Title: Reversed-phase targeted metabolites in surface-seawater particles from an oligotrophic station off Hawai'i Island

Particles from 5 m seawater at station 6 were filtered onto 0.2 µm filters. This was the most nutrient-poor station in a 2018 survey around the Kīlauea lava entry. A small panel of less polar metabolites was measured by reversed-phase LC-MS in positive mode.

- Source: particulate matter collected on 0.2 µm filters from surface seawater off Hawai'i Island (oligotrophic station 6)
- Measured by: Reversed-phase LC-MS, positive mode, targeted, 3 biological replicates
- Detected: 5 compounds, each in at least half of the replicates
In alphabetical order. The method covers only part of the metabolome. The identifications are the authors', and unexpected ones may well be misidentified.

CAR 3:0; CAR 4:0; Methylthioadenosine; Phenylalanine; Tyrosine.

The compounds include the aromatic amino acids phenylalanine and tyrosine, two short-chain acylcarnitines, and methylthioadenosine. Methylthioadenosine is a by-product of polyamine synthesis.